## Saccharomyces cerevisiae TPA1 (Prolyl 3,4-dihydroxylase TPA1) [P40032]

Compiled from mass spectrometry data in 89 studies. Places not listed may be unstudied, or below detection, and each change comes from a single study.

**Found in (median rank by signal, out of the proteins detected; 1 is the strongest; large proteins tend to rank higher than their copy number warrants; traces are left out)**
- cultured cells: no. 680 of 3000 (81 studies, middle half 540 to 990)
- meiotic cells: no. 1200 of 2600 (1 study)
- colonies: no. 1200 of 2500 (1 study)

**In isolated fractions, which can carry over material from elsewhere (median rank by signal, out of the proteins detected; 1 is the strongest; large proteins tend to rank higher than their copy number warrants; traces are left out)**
- cultured cells, nucleus: no. 180 of 3400 (1 study)
- cultured cells, 78,000 g pellet: no. 330 of 2800 (1 study)
- cultured cells, crude membranes: no. 410 of 3500 (1 study)
- cultured cells, 24,000 g pellet: no. 420 of 3400 (1 study)
- cultured cells, 12,000 g pellet: no. 460 of 3600 (1 study)
- cultured cells, soluble fraction: no. 420 of 2700 (3 studies, 270 to 530)
- cultured cells, chromatin: no. 540 of 4300 (2 studies, 330 to 740)
- cultured cells, cytosol: no. 430 of 2600 (1 study)
- cultured cells, insoluble fraction: no. 570 of 3000 (2 studies, 560 to 590)
- cultured cells, 6,000 g pellet: no. 660 of 4000 (1 study)
- cultured cells, 1,000 g pellet: no. 990 of 3900 (1 study)
- cultured cells, 3,000 g pellet: no. 1000 of 3900 (1 study)

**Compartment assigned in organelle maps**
- nucleus: yeast cells

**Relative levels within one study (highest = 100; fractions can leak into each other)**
- fractions of cultured cells: crude membranes 100, whole 78, ER membranes, Rtn1 immunoisolation 32, carbonate-washed membranes 13
- fractions of cultured cells: 78,000 g pellet 100, cytosol 95, 24,000 g pellet 86, 12,000 g pellet 82, down to 1,000 g pellet 48

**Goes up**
- soluble fraction of Saccharomyces cerevisiae cultures | 37 °C for 30 min then recovery at 25 °C vs 25 °C | 1.5× (n=3)
- Saccharomyces cerevisiae anchor-away strain cells | 42 °C for 30 min vs 25 °C, control strain | 1.6× (n=3)
- Saccharomyces cerevisiae cells | 2 h recovery vs YPE growth, wild type | 1.8× (n=3)

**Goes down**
- soluble fraction of Saccharomyces cerevisiae cultures | 46 °C for 30 min vs 25 °C | 28× (n=3)
- Saccharomyces cerevisiae cells | ethanol vs glucose as carbon source, wild type | 2× (n=4)
- whole cells of Saccharomyces cerevisiae strain BY4741 | oleate vs glucose as carbon source | 1.7× (n=4)

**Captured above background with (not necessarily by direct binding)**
- anti-GFP pull-downs from Saccharomyces cerevisiae rho0 cells lacking mitochondrial DNA grown in galactose medium | Hsp78-GFP pull-down vs control pull-down, both in rho0 cells | quantified only in rho0 Hsp78-GFP (n=4)

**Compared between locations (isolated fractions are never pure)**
- high-speed sedimentation fractions of cross-linked lysate of Saccharomyces cerevisiae cells expressing Myc-tagged Tpk3 | pellet vs supernatant fraction, unstressed | 2.6× lower (n=3)
- Saccharomyces cerevisiae cells expressing Elo3 bait grown in SCD complete medium | Elo3-isolated ER membranes vs whole cell lysate | 2.2× lower (n=3)
- Saccharomyces cerevisiae cells expressing Rtn1 bait grown in SCD complete medium | Rtn1-isolated ER membranes vs whole cell lysate | 2.3× lower (n=3)

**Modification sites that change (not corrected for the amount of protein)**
- S293 phosphorylation (P40032): Saccharomyces cerevisiae BY4741 cells | starvation vs exponential growth | 2× lower (n=2)
- T315 phosphorylation (P40032): Saccharomyces cerevisiae cells grown in SD medium | 8 days of starvation vs exponential growth, both untreated | quantified only in day 8 untreated (n=3)